**Ddias (DNA damage-induced apoptosis suppressor protein), Mus musculus**

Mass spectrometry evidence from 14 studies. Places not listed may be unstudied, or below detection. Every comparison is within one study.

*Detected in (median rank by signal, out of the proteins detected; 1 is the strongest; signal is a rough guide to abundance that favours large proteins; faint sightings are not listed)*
- gonadal white adipocytes | no. 2500 of 7600 (1 study)
- intestinal crypts | no. 2700 of 4100 (1 study)
- embryonic fibroblasts | no. 3900 of 8200 (3 studies, 2100 to 4700)
- pluripotent stem cells | no. 3800 of 7000 (1 study)
- C2C12 cells | no. 4100 of 7200 (1 study)
- hippocampus | no. 5400 of 8400 (1 study)

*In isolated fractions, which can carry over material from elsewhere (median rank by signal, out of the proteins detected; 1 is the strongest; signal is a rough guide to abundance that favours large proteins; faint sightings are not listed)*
- pluripotent stem cells, chromatin | no. 660 of 5600 (1 study)
- embryonic stem cells, chromatin | no. 1500 of 7900 (1 study)
- C2C12 cells, nucleus | no. 1400 of 5800 (1 study)

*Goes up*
- CYLD-deficient vs wild-type, day 3 of reprogramming — mouse embryonic fibroblasts and early iPSC colonies during reprogramming with Yamanaka factors — 2.3-fold (n=3)

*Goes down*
- 4 weeks vs 1 week of age — kidney of C57BL/6J mice — quantified only in 1 week (n=10)

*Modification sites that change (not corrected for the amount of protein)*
- S724 phosphorylation (Q6NZG4): p38a deletion (4-hydroxytamoxifen) vs ethanol vehicle — mouse mammary tumour cells with a conditional p38a (Mapk14) allele, SILAC-labelled cultures, phosphopeptide-enriched — 1.7-fold lower (n=7)
- S729 phosphorylation (Q6NZG4): EPO vs untreated, wild-type JAK2 — mouse Ba/F3 pro-B cells expressing JAK2 — 2.1-fold higher (n=4)
- S729 phosphorylation (Q6NZG4): quizartinib (24 h) vs untreated — mouse Ba/F3 cells expressing FLT3-ITD with the insertion in the juxtamembrane domain — 2.2-fold higher (n=4)